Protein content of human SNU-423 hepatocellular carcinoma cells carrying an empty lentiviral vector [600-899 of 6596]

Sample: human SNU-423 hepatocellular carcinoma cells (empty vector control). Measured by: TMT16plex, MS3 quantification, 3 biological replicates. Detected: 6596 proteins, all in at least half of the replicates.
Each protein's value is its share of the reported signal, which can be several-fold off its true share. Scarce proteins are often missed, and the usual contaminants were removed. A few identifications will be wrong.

| rank | gene | protein id | name | share (%) |
| --- | --- | --- | --- | --- |
| 600 | CTNNA1 | P35221 | Catenin alpha-1 | 0.037 |
| 601 | EIF2A | Q9BY44 | Eukaryotic translation initiation factor 2A | 0.037 |
| 602 | RPS21 | P63220 | Small ribosomal subunit protein eS21 | 0.037 |
| 603 | ERBIN | Q96RT1 | Erbin | 0.037 |
| 604 | B2M | P61769 | Beta-2-microglobulin | 0.037 |
| 605 | PCMT1 | P22061 | Protein-L-isoaspartate(D-aspartate) O-methyltransferase | 0.037 |
| 606 | SEC24C | P53992 | Protein transport protein Sec24C | 0.037 |
| 607 | EIF3D | O15371 | Eukaryotic translation initiation factor 3 subunit D | 0.037 |
| 608 | NAP1L4 | Q99733 | Nucleosome assembly protein 1-like 4 | 0.037 |
| 609 | PSMD5 | Q16401 | 26S proteasome non-ATPase regulatory subunit 5 | 0.037 |
| 610 | PRDX5 | P30044 | Peroxiredoxin-5, mitochondrial | 0.037 |
| 611 | ZC3H15 | Q8WU90 | Zinc finger CCCH domain-containing protein 15 | 0.037 |
| 612 | MSH2 | P43246 | DNA mismatch repair protein Msh2 | 0.037 |
| 613 | PLIN3 | O60664 | Perilipin-3 | 0.037 |
| 614 | FTH1 | P02794 | Ferritin heavy chain | 0.037 |
| 615 | P4HA2 | O15460 | Prolyl 4-hydroxylase subunit alpha-2 | 0.036 |
| 616 | NSFL1C | Q9UNZ2 | NSFL1 cofactor p47 | 0.036 |
| 617 | PSMC1 | P62191 | 26S proteasome regulatory subunit 4 | 0.036 |
| 618 | KIF2A | O00139 | Kinesin-like protein KIF2A | 0.036 |
| 619 | EIF3I | Q13347 | Eukaryotic translation initiation factor 3 subunit I | 0.036 |
| 620 | STRAP | Q9Y3F4 | Serine-threonine kinase receptor-associated protein | 0.036 |
| 621 | CCAR1 | Q8IX12 | Cell division cycle and apoptosis regulator protein 1 | 0.036 |
| 622 | AK2 | P54819 | Adenylate kinase 2, mitochondrial | 0.036 |
| 623 | PITRM1 | Q5JRX3 | Presequence protease, mitochondrial | 0.036 |
| 624 | SLC25A5 | P05141 | ADP/ATP translocase 2 | 0.036 |
| 625 | LRRC47 | Q8N1G4 | Leucine-rich repeat-containing protein 47 | 0.036 |
| 626 | PFDN5 | Q99471 | Prefoldin subunit 5 | 0.036 |
| 627 | AP2A1 | O95782 | AP-2 complex subunit alpha-1 | 0.036 |
| 628 | DNAJC7 | Q99615 | DnaJ homolog subfamily C member 7 | 0.036 |
| 629 | KIF11 | P52732 | Kinesin-like protein KIF11 | 0.036 |
| 630 | BAG3 | O95817 | BAG family molecular chaperone regulator 3 | 0.036 |
| 631 | RCC2 | Q9P258 | Protein RCC2 | 0.036 |
| 632 | DBNL | Q9UJU6 | Drebrin-like protein | 0.036 |
| 633 | RPS5 | P46782 | Small ribosomal subunit protein uS7 | 0.036 |
| 634 | RPS24 | P62847 | Small ribosomal subunit protein eS24 | 0.036 |
| 635 | MYH14 | Q7Z406 | Myosin-14 | 0.036 |
| 636 | ERP29 | P30040 | Endoplasmic reticulum resident protein 29 | 0.035 |
| 637 | H1-5 | P16401 | Histone H1.5 | 0.035 |
| 638 | RPSA | P08865 | Small ribosomal subunit protein uS2 | 0.035 |
| 639 | PRMT5 | O14744 | Protein arginine N-methyltransferase 5 | 0.035 |
| 640 | PGM3 | O95394 | Phosphoacetylglucosamine mutase | 0.035 |
| 641 | SQOR | Q9Y6N5 | Sulfide:quinone oxidoreductase, mitochondrial | 0.035 |
| 642 | HDGF | P51858 | Hepatoma-derived growth factor | 0.035 |
| 643 | RAB3GAP1 | Q15042 | Rab3 GTPase-activating protein catalytic subunit | 0.035 |
| 644 | CDK1 | P06493 | Cyclin-dependent kinase 1 | 0.035 |
| 645 | CNN3 | Q15417 | Calponin-3 | 0.035 |
| 646 | CYCS | P99999 | Cytochrome c | 0.035 |
| 647 | DYNC1LI1 | Q9Y6G9 | Cytoplasmic dynein 1 light intermediate chain 1 | 0.035 |
| 648 | GSPT1 | P15170 | Eukaryotic peptide chain release factor GTP-binding subunit ERF3A | 0.035 |
| 649 | MTHFD1L | Q6UB35 | Monofunctional C1-tetrahydrofolate synthase, mitochondrial | 0.035 |
| 650 | MCM2 | P49736 | DNA replication licensing factor MCM2 | 0.035 |
| 651 | CAPN2 | P17655 | Calpain-2 catalytic subunit | 0.035 |
| 652 | PPIF | P30405 | Peptidyl-prolyl cis-trans isomerase F, mitochondrial | 0.035 |
| 653 | UBE2N | P61088 | Ubiquitin-conjugating enzyme E2 N | 0.035 |
| 654 | UBA3 | Q8TBC4 | NEDD8-activating enzyme E1 catalytic subunit | 0.034 |
| 655 | ACOT9 | Q9Y305 | Acyl-coenzyme A thioesterase 9, mitochondrial | 0.034 |
| 656 | GDI2 | P50395 | Rab GDP dissociation inhibitor beta | 0.034 |
| 657 | CPNE1 | Q99829 | Copine-1 | 0.034 |
| 658 | ACSL3 | O95573 | Fatty acid CoA ligase Acsl3 | 0.034 |
| 659 | DYSF | O75923 | Dysferlin | 0.034 |
| 660 | DNMT1 | P26358 | DNA (cytosine-5)-methyltransferase 1 | 0.034 |
| 661 | CNOT1 | A5YKK6 | CCR4-NOT transcription complex subunit 1 | 0.034 |
| 662 | PRDX4 | Q13162 | Peroxiredoxin-4 | 0.034 |
| 663 | FXR1 | P51114 | RNA-binding protein FXR1 | 0.034 |
| 664 | SRRM2 | Q9UQ35 | Serine/arginine repetitive matrix protein 2 | 0.034 |
| 665 | SWAP70 | Q9UH65 | Switch-associated protein 70 | 0.034 |
| 666 | DNAJA2 | O60884 | DnaJ homolog subfamily A member 2 | 0.034 |
| 667 | PPM1G | O15355 | Protein phosphatase 1G | 0.034 |
| 668 | SNX2 | O60749 | Sorting nexin-2 | 0.034 |
| 669 | EIF3E | P60228 | Eukaryotic translation initiation factor 3 subunit E | 0.034 |
| 670 | GEMIN5 | Q8TEQ6 | Gem-associated protein 5 | 0.033 |
| 671 | CCAR2 | Q8N163 | Cell cycle and apoptosis regulator protein 2 | 0.033 |
| 672 | HK1 | P19367 | Hexokinase-1 | 0.033 |
| 673 | RPL18 | Q07020 | Large ribosomal subunit protein eL18 | 0.033 |
| 674 | HEXB | P07686 | Beta-hexosaminidase subunit beta | 0.033 |
| 675 | HKDC1 | Q2TB90 | Hexokinase HKDC1 | 0.033 |
| 676 | DTYMK | P23919 | Thymidylate kinase | 0.033 |
| 677 | VAT1 | Q99536 | Synaptic vesicle membrane protein VAT-1 homolog | 0.033 |
| 678 | EXOSC10 | Q01780 | Exosome complex component 10 | 0.033 |
| 679 | ERH | P84090 | Enhancer of rudimentary homolog | 0.033 |
| 680 | PHB2 | Q99623 | Prohibitin-2 | 0.033 |
| 681 | SNRPD2 | P62316 | Small nuclear ribonucleoprotein Sm D2 | 0.033 |
| 682 | RPL32 | P62910 | Large ribosomal subunit protein eL32 | 0.033 |
| 683 | AP2M1 | Q96CW1 | AP-2 complex subunit mu | 0.033 |
| 684 | NCKAP1 | Q9Y2A7 | Nck-associated protein 1 | 0.033 |
| 685 | SYNJ2 | O15056 | Synaptojanin-2 | 0.033 |
| 686 | KPNA2 | P52292 | Importin subunit alpha-1 | 0.033 |
| 687 | SEC16A | O15027 | Protein transport protein Sec16A | 0.033 |
| 688 | SLC25A24 | Q6NUK1 | Mitochondrial adenyl nucleotide antiporter SLC25A24 | 0.033 |
| 689 | DDX39B | Q13838 | Spliceosome RNA helicase DDX39B | 0.033 |
| 690 | DKC1 | O60832 | H/ACA ribonucleoprotein complex subunit DKC1 | 0.033 |
| 691 | PRPF3 | O43395 | U4/U6 small nuclear ribonucleoprotein Prp3 | 0.033 |
| 692 | ZNF638 | Q14966 | Zinc finger protein 638 | 0.033 |
| 693 | DNAJC9 | Q8WXX5 | DnaJ homolog subfamily C member 9 | 0.033 |
| 694 | GSS | P48637 | Glutathione synthetase | 0.033 |
| 695 | SUCLG2 | Q96I99 | Succinate--CoA ligase [GDP-forming] subunit beta, mitochondrial | 0.033 |
| 696 | UGP2 | Q16851 | UTP--glucose-1-phosphate uridylyltransferase | 0.033 |
| 697 | RELA | Q04206 | Transcription factor p65 | 0.033 |
| 698 | FXR2 | P51116 | RNA-binding protein FXR2 | 0.032 |
| 699 | RNH1 | P13489 | Ribonuclease inhibitor | 0.032 |
| 700 | HARS1 | P12081 | Histidine--tRNA ligase, cytoplasmic | 0.032 |
| 701 | BAZ1B | Q9UIG0 | Tyrosine-protein kinase BAZ1B | 0.032 |
| 702 | COPG1 | Q9Y678 | Coatomer subunit gamma-1 | 0.032 |
| 703 | GOT1 | P17174 | Aspartate aminotransferase, cytoplasmic | 0.032 |
| 704 | DNAJC8 | O75937 | DnaJ homolog subfamily C member 8 | 0.032 |
| 705 | GLO1 | Q04760 | Lactoylglutathione lyase | 0.032 |
| 706 | SDHA | P31040 | Succinate dehydrogenase [ubiquinone] flavoprotein subunit, mitochondrial | 0.032 |
| 707 | MAPK1 | P28482 | Mitogen-activated protein kinase 1 | 0.032 |
| 708 | RTN4 | Q9NQC3 | Reticulon-4 | 0.032 |
| 709 | SEC23IP | Q9Y6Y8 | SEC23-interacting protein | 0.032 |
| 710 | HPRT1 | P00492 | Hypoxanthine-guanine phosphoribosyltransferase | 0.032 |
| 711 | VIL1 | P09327 | Villin-1 | 0.032 |
| 712 | SLC16A3 | O15427 | Monocarboxylate transporter 4 | 0.032 |
| 713 | RSU1 | Q15404 | Ras suppressor protein 1 | 0.032 |
| 714 | POLR2B | P30876 | DNA-directed RNA polymerase II subunit RPB2 | 0.032 |
| 715 | NDUFA2 | O43678 | NADH dehydrogenase [ubiquinone] 1 alpha subcomplex subunit 2 | 0.032 |
| 716 | TOMM70 | O94826 | Mitochondrial import receptor subunit TOM70 | 0.032 |
| 717 | TOP2B | Q02880 | DNA topoisomerase 2-beta | 0.032 |
| 718 | SAE1 | Q9UBE0 | SUMO-activating enzyme subunit 1 | 0.032 |
| 719 | NUP107 | P57740 | Nuclear pore complex protein Nup107 | 0.032 |
| 720 | PDHB | P11177 | Pyruvate dehydrogenase E1 component subunit beta, mitochondrial | 0.032 |
| 721 | PNPT1 | Q8TCS8 | Polyribonucleotide nucleotidyltransferase 1, mitochondrial | 0.032 |
| 722 | OGT | O15294 | UDP-N-acetylglucosamine--peptide N-acetylglucosaminyltransferase 110 kDa subunit | 0.032 |
| 723 | TPX2 | Q9ULW0 | Targeting protein for Xklp2 | 0.032 |
| 724 | MIA3 | Q5JRA6 | Transport and Golgi organization protein 1 homolog | 0.032 |
| 725 | SUPT5H | O00267 | Transcription elongation factor SPT5 | 0.032 |
| 726 | KIF5B | P33176 | Kinesin-1 heavy chain | 0.032 |
| 727 | PTBP1 | P26599 | Polypyrimidine tract-binding protein 1 | 0.031 |
| 728 | COPS2 | P61201 | COP9 signalosome complex subunit 2 | 0.031 |
| 729 | PRPF40A | O75400 | Pre-mRNA-processing factor 40 homolog A | 0.031 |
| 730 | EIF3F | O00303 | Eukaryotic translation initiation factor 3 subunit F | 0.031 |
| 731 | ABCE1 | P61221 | ATP-binding cassette sub-family E member 1 | 0.031 |
| 732 | SKIC3 | Q6PGP7 | Superkiller complex protein 3 | 0.031 |
| 733 | PSME3 | P61289 | Proteasome activator complex subunit 3 | 0.031 |
| 734 | DDAH2 | O95865 | Putative hydrolase DDAH2 | 0.031 |
| 735 | SLC3A2 | P08195 | Amino acid transporter heavy chain SLC3A2 | 0.031 |
| 736 | EPS8L2 | Q9H6S3 | Epidermal growth factor receptor kinase substrate 8-like protein 2 | 0.031 |
| 737 | RPS18 | P62269 | Small ribosomal subunit protein uS13 | 0.031 |
| 738 | STAT3 | P40763 | Signal transducer and activator of transcription 3 | 0.031 |
| 739 | PSMB6 | P28072 | Proteasome subunit beta type-6 | 0.031 |
| 740 | CHID1 | Q9BWS9 | Chitinase domain-containing protein 1 | 0.031 |
| 741 | MDC1 | Q14676 | Mediator of DNA damage checkpoint protein 1 | 0.031 |
| 742 | DPP9 | Q86TI2 | Dipeptidyl peptidase 9 | 0.031 |
| 743 | RO60 | P10155 | RNA-binding protein RO60 | 0.031 |
| 744 | PRKAR2A | P13861 | cAMP-dependent protein kinase type II-alpha regulatory subunit | 0.031 |
| 745 | ROCK2 | O75116 | Rho-associated protein kinase 2 | 0.031 |
| 746 | BLMH | Q13867 | Bleomycin hydrolase | 0.031 |
| 747 | NAA15 | Q9BXJ9 | N-alpha-acetyltransferase 15, NatA auxiliary subunit | 0.031 |
| 748 | HECTD1 | Q9ULT8 | E3 ubiquitin-protein ligase HECTD1 | 0.031 |
| 749 | TPD52L2 | O43399 | Tumor protein D54 | 0.031 |
| 750 | SAMHD1 | Q9Y3Z3 | Deoxynucleoside triphosphate triphosphohydrolase SAMHD1 | 0.03 |
| 751 | RPL19 | P84098 | Large ribosomal subunit protein eL19 | 0.03 |
| 752 | RAB1A | P62820 | Ras-related protein Rab-1A | 0.03 |
| 753 | MCM4 | P33991 | DNA replication licensing factor MCM4 | 0.03 |
| 754 | ERAP1 | Q9NZ08 | Endoplasmic reticulum aminopeptidase 1 | 0.03 |
| 755 | DDX18 | Q9NVP1 | ATP-dependent RNA helicase DDX18 | 0.03 |
| 756 | TP53BP1 | Q12888 | TP53-binding protein 1 | 0.03 |
| 757 | FARSA | Q9Y285 | Phenylalanine--tRNA ligase alpha subunit | 0.03 |
| 758 | TNPO3 | Q9Y5L0 | Transportin-3 | 0.03 |
| 759 | NOP58 | Q9Y2X3 | Nucleolar protein 58 | 0.03 |
| 760 | TPP1 | O14773 | Tripeptidyl-peptidase 1 | 0.03 |
| 761 | ZC3HAV1 | Q7Z2W4 | Zinc finger CCCH-type antiviral protein 1 | 0.03 |
| 762 | RPL38 | P63173 | Large ribosomal subunit protein eL38 | 0.03 |
| 763 | NAP1L1 | P55209 | Nucleosome assembly protein 1-like 1 | 0.03 |
| 764 | U2SURP | O15042 | U2 snRNP-associated SURP motif-containing protein | 0.03 |
| 765 | PDS5B | Q9NTI5 | Sister chromatid cohesion protein PDS5 homolog B | 0.03 |
| 766 | COLGALT1 | Q8NBJ5 | Procollagen galactosyltransferase 1 | 0.03 |
| 767 | DBN1 | Q16643 | Drebrin | 0.03 |
| 768 | XRN2 | Q9H0D6 | 5'-3' exoribonuclease 2 | 0.03 |
| 769 | RBM34 | P42696 | RNA-binding protein 34 | 0.03 |
| 770 | PDLIM7 | Q9NR12 | PDZ and LIM domain protein 7 | 0.03 |
| 771 | OPA1 | O60313 | Dynamin-like GTPase OPA1, mitochondrial | 0.03 |
| 772 | HNRNPH3 | P31942 | Heterogeneous nuclear ribonucleoprotein H3 | 0.03 |
| 773 | PIN1 | Q13526 | Peptidyl-prolyl cis-trans isomerase NIMA-interacting 1 | 0.03 |
| 774 | TGFBI | Q15582 | Transforming growth factor-beta-induced protein ig-h3 | 0.03 |
| 775 | PCBP1 | Q15365 | Poly(rC)-binding protein 1 | 0.03 |
| 776 | IGF2BP2 | Q9Y6M1 | Insulin-like growth factor 2 mRNA-binding protein 2 | 0.03 |
| 777 | UTP14A | Q9BVJ6 | U3 small nucleolar RNA-associated protein 14 homolog A | 0.03 |
| 778 | SRSF6 | Q13247 | Serine/arginine-rich splicing factor 6 | 0.03 |
| 779 | RPL30 | P62888 | Large ribosomal subunit protein eL30 | 0.03 |
| 780 | PTPN11 | Q06124 | Tyrosine-protein phosphatase non-receptor type 11 | 0.03 |
| 781 | GOLGA4 | Q13439 | Golgin subfamily A member 4 | 0.03 |
| 782 | PAPSS2 | O95340 | Bifunctional 3'-phosphoadenosine 5'-phosphosulfate synthase 2 | 0.03 |
| 783 | CPNE3 | O75131 | Copine-3 | 0.029 |
| 784 | IKBIP | Q70UQ0 | Inhibitor of nuclear factor kappa-B kinase-interacting protein | 0.029 |
| 785 | DDOST | P39656 | Dolichyl-diphosphooligosaccharide--protein glycosyltransferase 48 kDa subunit | 0.029 |
| 786 | AK3 | Q9UIJ7 | GTP:AMP phosphotransferase AK3, mitochondrial | 0.029 |
| 787 | EHD4 | Q9H223 | EH domain-containing protein 4 | 0.029 |
| 788 | FKBP3 | Q00688 | Peptidyl-prolyl cis-trans isomerase FKBP3 | 0.029 |
| 789 | IDH1 | O75874 | Isocitrate dehydrogenase [NADP] cytoplasmic | 0.029 |
| 790 | BAIAP2L1 | Q9UHR4 | BAR/IMD domain-containing adapter protein 2-like 1 | 0.029 |
| 791 | FN1 | P02751 | Fibronectin | 0.029 |
| 792 | ERP44 | Q9BS26 | Endoplasmic reticulum resident protein 44 | 0.029 |
| 793 | ECHS1 | P30084 | Enoyl-CoA hydratase, mitochondrial | 0.029 |
| 794 | AGPS | O00116 | Alkyldihydroxyacetonephosphate synthase, peroxisomal | 0.029 |
| 795 | FERMT2 | Q96AC1 | Fermitin family homolog 2 | 0.029 |
| 796 | ITGAV | P06756 | Integrin alpha-V | 0.029 |
| 797 | CNDP2 | Q96KP4 | Cytosolic non-specific dipeptidase | 0.029 |
| 798 | DDX20 | Q9UHI6 | Probable ATP-dependent RNA helicase DDX20 | 0.029 |
| 799 | SUCLG1 | P53597 | Succinate--CoA ligase [ADP/GDP-forming] subunit alpha, mitochondrial | 0.029 |
| 800 | POLDIP3 | Q9BY77 | Polymerase delta-interacting protein 3 | 0.029 |
| 801 | CCDC6 | Q16204 | Coiled-coil domain-containing protein 6 | 0.029 |
| 802 | CHCHD3 | Q9NX63 | MICOS complex subunit MIC19 | 0.029 |
| 803 | GRSF1 | Q12849 | G-rich sequence factor 1 | 0.029 |
| 804 | AHCTF1 | Q8WYP5 | Protein ELYS | 0.029 |
| 805 | NCAPG | Q9BPX3 | Condensin complex subunit 3 | 0.029 |
| 806 | ALDH6A1 | Q02252 | Methylmalonate-semialdehyde/malonate-semialdehyde dehydrogenase [acylating], mitochondrial | 0.029 |
| 807 | UAP1L1 | Q3KQV9 | UDP-N-acetylhexosamine pyrophosphorylase-like protein 1 | 0.029 |
| 808 | WAPL | Q7Z5K2 | Wings apart-like protein homolog | 0.029 |
| 809 | CAP2 | P40123 | Adenylyl cyclase-associated protein 2 | 0.029 |
| 810 | PSMD13 | Q9UNM6 | 26S proteasome non-ATPase regulatory subunit 13 | 0.029 |
| 811 | EPHX1 | P07099 | Epoxide hydrolase 1 | 0.029 |
| 812 | DHCR24 | Q15392 | Delta(24)-sterol reductase | 0.029 |
| 813 | GFM1 | Q96RP9 | Elongation factor G, mitochondrial | 0.029 |
| 814 | UMPS | P11172 | Uridine 5'-monophosphate synthase | 0.029 |
| 815 | ABCD3 | P28288 | ATP-binding cassette sub-family D member 3 | 0.028 |
| 816 | MRE11 | P49959 | Double-strand break repair protein MRE11 | 0.028 |
| 817 | VBP1 | P61758 | Prefoldin subunit 3 | 0.028 |
| 818 | ANXA3 | P12429 | Annexin A3 | 0.028 |
| 819 | TIMM44 | O43615 | Mitochondrial import inner membrane translocase subunit TIM44 | 0.028 |
| 820 | SEC63 | Q9UGP8 | Translocation protein SEC63 homolog | 0.028 |
| 821 | ATL3 | Q6DD88 | Atlastin-3 | 0.028 |
| 822 | SH3GLB2 | Q9NR46 | Endophilin-B2 | 0.028 |
| 823 | FUBP3 | Q96I24 | Far upstream element-binding protein 3 | 0.028 |
| 824 | NRDC | O43847 | Nardilysin | 0.028 |
| 825 | STAU1 | O95793 | Double-stranded RNA-binding protein Staufen homolog 1 | 0.028 |
| 826 | LRPAP1 | P30533 | Alpha-2-macroglobulin receptor-associated protein | 0.028 |
| 827 | CSNK2A2 | P19784 | Casein kinase II subunit alpha' | 0.028 |
| 828 | NFKB2 | Q00653 | Nuclear factor NF-kappa-B p100 subunit | 0.028 |
| 829 | USP47 | Q96K76 | Ubiquitin carboxyl-terminal hydrolase 47 | 0.028 |
| 830 | SRP54 | P61011 | Signal recognition particle subunit SRP54 | 0.028 |
| 831 | DDX50 | Q9BQ39 | ATP-dependent RNA helicase DDX50 | 0.028 |
| 832 | DLG1 | Q12959 | Disks large homolog 1 | 0.028 |
| 833 | TTLL12 | Q14166 | Tubulin--tyrosine ligase-like protein 12 | 0.028 |
| 834 | PARVA | Q9NVD7 | Alpha-parvin | 0.028 |
| 835 | NUP88 | Q99567 | Nuclear pore complex protein Nup88 | 0.028 |
| 836 | UBAP2L | Q14157 | Ubiquitin-associated protein 2-like | 0.028 |
| 837 | SNRPB | P14678 | Small nuclear ribonucleoprotein-associated proteins B and B' | 0.028 |
| 838 | NMT1 | P30419 | Glycylpeptide N-tetradecanoyltransferase 1 | 0.028 |
| 839 | YLPM1 | P49750 | YLP motif-containing protein 1 | 0.028 |
| 840 | PHLDB2 | Q86SQ0 | Pleckstrin homology-like domain family B member 2 | 0.028 |
| 841 | APMAP | Q9HDC9 | Adipocyte plasma membrane-associated protein | 0.028 |
| 842 | PSMB1 | P20618 | Proteasome subunit beta type-1 | 0.028 |
| 843 | CAB39 | Q9Y376 | Calcium-binding protein 39 | 0.028 |
| 844 | MTA2 | O94776 | Metastasis-associated protein MTA2 | 0.028 |
| 845 | POLRMT | O00411 | DNA-directed RNA polymerase, mitochondrial | 0.028 |
| 846 | DLD | P09622 | Dihydrolipoyl dehydrogenase, mitochondrial | 0.028 |
| 847 | PGLS | O95336 | 6-phosphogluconolactonase | 0.028 |
| 848 | RAI14 | Q9P0K7 | Ankycorbin | 0.028 |
| 849 | NHLRC2 | Q8NBF2 | NHL repeat-containing protein 2 | 0.028 |
| 850 | ACADVL | P49748 | Very long-chain specific acyl-CoA dehydrogenase, mitochondrial | 0.028 |
| 851 | NES | P48681 | Nestin | 0.027 |
| 852 | POR | P16435 | NADPH--cytochrome P450 reductase | 0.027 |
| 853 | CD109 | Q6YHK3 | CD109 antigen | 0.027 |
| 854 | TNPO1 | Q92973 | Transportin-1 | 0.027 |
| 855 | CBR1 | P16152 | Carbonyl reductase [NADPH] 1 | 0.027 |
| 856 | MAT2B | Q9NZL9 | Methionine adenosyltransferase 2 subunit beta | 0.027 |
| 857 | PNN | Q9H307 | Pinin | 0.027 |
| 858 | SF3A3 | Q12874 | Splicing factor 3A subunit 3 | 0.027 |
| 859 | WDR74 | Q6RFH5 | WD repeat-containing protein 74 | 0.027 |
| 860 | NOL6 | Q9H6R4 | Nucleolar protein 6 | 0.027 |
| 861 | SF3A2 | Q15428 | Splicing factor 3A subunit 2 | 0.027 |
| 862 | SON | P18583 | Protein SON | 0.027 |
| 863 | OSBP | P22059 | Oxysterol-binding protein 1 | 0.027 |
| 864 | NIBAN1 | Q9BZQ8 | Protein Niban 1 | 0.027 |
| 865 | PHACTR4 | Q8IZ21 | Phosphatase and actin regulator 4 | 0.027 |
| 866 | MOGS | Q13724 | Mannosyl-oligosaccharide glucosidase | 0.027 |
| 867 | PHF6 | Q8IWS0 | PHD finger protein 6 | 0.027 |
| 868 | NEXN | Q0ZGT2 | Nexilin | 0.027 |
| 869 | GSN | P06396 | Gelsolin | 0.027 |
| 870 | AFG3L2 | Q9Y4W6 | Mitochondrial inner membrane m-AAA protease component AFG3L2 | 0.027 |
| 871 | FAM120A | Q9NZB2 | Constitutive coactivator of PPAR-gamma-like protein 1 | 0.027 |
| 872 | EMD | P50402 | Emerin | 0.027 |
| 873 | UBE2L3 | P68036 | Ubiquitin-conjugating enzyme E2 L3 | 0.027 |
| 874 | BASP1 | P80723 | Brain acid soluble protein 1 | 0.027 |
| 875 | ELAVL1 | Q15717 | ELAV-like protein 1 | 0.027 |
| 876 | EIF6 | P56537 | Eukaryotic translation initiation factor 6 | 0.027 |
| 877 | UAP1 | Q16222 | UDP-N-acetylhexosamine pyrophosphorylase | 0.027 |
| 878 | SNX6 | Q9UNH7 | Sorting nexin-6 | 0.027 |
| 879 | CALM2 | P0DP24 | Calmodulin-2 | 0.027 |
| 880 | RPS8 | P62241 | Small ribosomal subunit protein eS8 | 0.027 |
| 881 | PREB | Q9HCU5 | Guanine nucleotide-exchange factor SEC12 | 0.027 |
| 882 | PLOD3 | O60568 | Multifunctional procollagen lysine hydroxylase and glycosyltransferase LH3 | 0.027 |
| 883 | USO1 | O60763 | General vesicular transport factor p115 | 0.027 |
| 884 | IDE | P14735 | Insulin-degrading enzyme | 0.027 |
| 885 | SCRN1 | Q12765 | Secernin-1 | 0.027 |
| 886 | UGDH | O60701 | UDP-glucose 6-dehydrogenase | 0.027 |
| 887 | LUZP1 | Q86V48 | Leucine zipper protein 1 | 0.027 |
| 888 | TBCA | O75347 | Tubulin-specific chaperone A | 0.027 |
| 889 | HNRNPF | P52597 | Heterogeneous nuclear ribonucleoprotein F | 0.027 |
| 890 | GFPT1 | Q06210 | Glutamine--fructose-6-phosphate aminotransferase [isomerizing] 1 | 0.027 |
| 891 | PSMB7 | Q99436 | Proteasome subunit beta type-7 | 0.027 |
| 892 | IGBP1 | P78318 | Immunoglobulin-binding protein 1 | 0.027 |
| 893 | NIBAN2 | Q96TA1 | Protein Niban 2 | 0.027 |
| 894 | API5 | Q9BZZ5 | Apoptosis inhibitor 5 | 0.027 |
| 895 | PMPCB | O75439 | Mitochondrial-processing peptidase subunit beta | 0.027 |
| 896 | LGALS3 | P17931 | Galectin-3 | 0.027 |
| 897 | ACAD9 | Q9H845 | Complex I assembly factor ACAD9, mitochondrial | 0.026 |
| 898 | ATXN2L | Q8WWM7 | Ataxin-2-like protein | 0.026 |
| 899 | CBX1 | P83916 | Chromobox protein homolog 1 | 0.026 |